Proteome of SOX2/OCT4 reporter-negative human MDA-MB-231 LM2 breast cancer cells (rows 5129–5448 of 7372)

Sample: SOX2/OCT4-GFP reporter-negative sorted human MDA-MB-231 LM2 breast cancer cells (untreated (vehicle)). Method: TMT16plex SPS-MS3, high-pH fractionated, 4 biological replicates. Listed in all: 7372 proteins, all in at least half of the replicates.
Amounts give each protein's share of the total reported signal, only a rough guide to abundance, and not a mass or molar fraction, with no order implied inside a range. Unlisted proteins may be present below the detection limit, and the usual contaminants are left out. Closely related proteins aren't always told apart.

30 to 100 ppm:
A0A024R8V0 (Septin 9, isoform CRA_a); A0A384ME65 (Epididymis secretory sperm binding protein); A0A384NPW5 (Epididymis secretory sperm binding protein); ABL1; ACOT8; ACTN3; ACVR2A; AGAP1; AGAP3; ALDH1A3; ALKBH2.
ANKIB1; ANKRD54; AP4S1; APOBEC3F; ARL5B; ARSB; ASF1B; ASXL1; ATP5IF1; B4DKJ9 (cDNA FLJ60639, highly similar to Mps one binder kinase activator-like 2); B8XCX8 (EPC1/ASXL2b fusion protein).
BARD1; BET1; BORCS5; BPGM; BRCA1; C12orf57; C1orf174; CA2; CARS2; CASP10; CASP8AP2.
CCDC102A; CCDC127; CCDC88C; CCDC97; CCNYL1; CDAN1; CDC42EP3; CDCA3; CDR2L; CENPO; CENPT.
CEPT1; CHCHD6; CHIC2; CKS1B; CLP1; CNOT11; CTU1; CYBA; DCBLD1; DHRS1; DPH5.
E2F7; EEF1A2; ELK1; ELP5; ENDOG; ETNK1; ETV3; EXTL2; EYA3; F8W031 (DUF3456 domain-containing protein); FANCG.
FBXO28; FBXO45; GALNT4; GAN; GAS2L1; GAS2L3; GGPS1; GJA1; GLT8D1; GPRC5A; H3C1.
HAUS2; HAUS7; HLA-E; HMGXB3; HS1BP3; HSD17B7; HSP90AA4P; HYCC1; IDNK; KAT5; KCTD10.
KLHL11; LIMK1; LIN37; LOC440258; MAP4K2; MFSD10; MFSD6; MLX; MON1B; MOSPD2; MRPL41.
MRPL49; MRPL9; MRPS23; MYLK; MZT2B; NCK2; NDUFA12; NDUFS8; NECTIN3; NKAP; NMRAL1.
NOCT; NRDE2; NRSN2; NTMT1; NUDT16L1; ORMDL3; PAK1; PDCD2; PHF5A; PHYH; PIGG.
PKP3; PKP4; PLGRKT; POC1B; POLR2M; PTTG1; PUS7L; Q6B514 (Septin 6 isoform E); RAB43; RAB4A; RBBP8.
RBBP9; RC3H1; REPIN1; RIPK4; RMC1; RMDN2; RPF2; RPL35; RPL37; RPLP1; RPP25L.
RWDD2A; RXYLT1; SDHC; SFXN2; SH3BP5L; SHH; SLC25A11; SLC35A1; SLC35A4; SMAD2; SMG7.
SNAP47; SNX21; SOD2; STARD7; SYPL1; TAPT1; TBC1D8; TEC; TFB2M; TMA7; TMEM126A.
TMEM181; TPD52L1; TRAM1; TRIM37; TRPT1; TSFM; UCHL3; UGT8; UPRT; USP54; VMA21.
VPS13B; WDR54; WDR83; WWC1; WWP1; ZBTB11; ZFAND2B; ZFYVE21; ZFYVE9; ZHX1; ZNF384.
ZNF532; ZNF574; ZNF8.

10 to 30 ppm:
A0A384MR07 (Epididymis secretory sperm binding protein); AARS2; AASS; ABCA2; AFAP1L2; AGFG2; AKR1C1; ALG6; ALG8; ALKBH8; APC; ARHGAP26; ARPC3; ASDURF; ATP2A1; B7Z444 (cDNA FLJ60653); BAD; BCAT2; BMPR2; BTBD10; BTBD2; BTD; C2orf69; CD63.
CDH4; CFAP20; CISD1; COX6B1; CTC1; DBI; DCUN1D3; DEPDC1; DHODH; DNAJC17; DPF3; DSE; EXOSC1; FAHD1; FAM76A; FARP1; FOXO3; FRA10AC1; GEM; GFM2; GORAB; GPBP1; GULP1; HDHD2.
HDHD3; INTS11; ISG20; KDM8; LANCL1; LOC402478; LRP6; LTBR; MAP3K5; MCAT; MCUB; MICALL2; MIF4GD; MRFAP1; MRPL16; MRPS24; MRPS34; MSL1; MSRB2; NARFL; NDST2; NFKBIZ; NPEPL1; NR1H2.
NRP2; OAT; OSBPL1A; P2RX4; PAIP2; PANK2; PCMTD2; PDCD6; PFKFB4; PHF10; PITPNC1; PLEKHM1; PLPP1; PPP1R35; PPT2-EGFL8; PSEN2; PTEN; QPCTL; RAB2B; RABAC1; RBCK1; RLIM; RRAGA; SCAI.
SENP6; SENP8; SHISA2; SHPK; SLC7A11; SLF2; SMAP2; SNRNP48; SNX16; SUCO; TAOK2; TARBP1; TBC1D24; TCTN3; THAP1; TIA1; TMEM185B; TMEM63A; TNFRSF12A; TRAPPC10; TTC39C; TTC7A; UBTD2; UNK.
USP40; VTI1B; WDR20; WDR7; WDSUB1; XYLB; YIF1A; YY2; ZFAND6; ZNF143.